Plasmodium falciparum Uncharacterized protein (PF3D7_1122500)

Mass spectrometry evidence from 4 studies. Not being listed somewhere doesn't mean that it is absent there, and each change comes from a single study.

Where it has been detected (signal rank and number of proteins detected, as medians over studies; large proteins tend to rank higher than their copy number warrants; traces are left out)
gametocytes  no. 2000 of 4300 (1 study)
asexual blood stage (Plasmodium falciparum with Homo sapiens)  no. 2300 of 5900 (1 study)
cultured cells  no. 1900 of 3800 (2 studies, 1800 to 2100)

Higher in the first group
GD1 knockout vs wild type, day 3 — Plasmodium falciparum gametocytes in cultured human red blood cells — 1.7x (n=5)
GD1 knockout vs wild type, day 5 — Plasmodium falciparum gametocytes in cultured human red blood cells — 1.7x (n=5)

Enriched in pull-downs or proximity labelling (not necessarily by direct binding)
rapalog-induced miniTurbo recruitment to PfVAP vs no rapalog — streptavidin pull-downs from Plasmodium falciparum 3D7 blood-stage parasites expressing 2xFKBP-PfVAP and FRB-miniTurbo — 3.7x (n=3)